## Oryza sativa Os09g0248100 (Os09g0248100 protein)

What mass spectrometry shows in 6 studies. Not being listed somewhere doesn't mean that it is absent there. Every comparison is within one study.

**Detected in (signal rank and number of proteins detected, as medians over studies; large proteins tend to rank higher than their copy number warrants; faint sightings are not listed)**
* shoot	rank 1500 of 4300 (1 study)
* shoot (Oryza sativa with Rhizoctonia solani)	rank 2000 of 4300 (1 study)
* leaf	rank 3200 of 7700 (4 studies, 870 to 6000)
* seedling	rank 2800 of 4200 (1 study)

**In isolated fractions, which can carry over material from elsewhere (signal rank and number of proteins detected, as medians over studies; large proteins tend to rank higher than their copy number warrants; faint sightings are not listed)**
* shoot, extracellular vesicles	rank 55 of 3900 (1 study)
* shoot, extracellular vesicles (Oryza sativa with Rhizoctonia solani)	rank 200 of 3300 (1 study)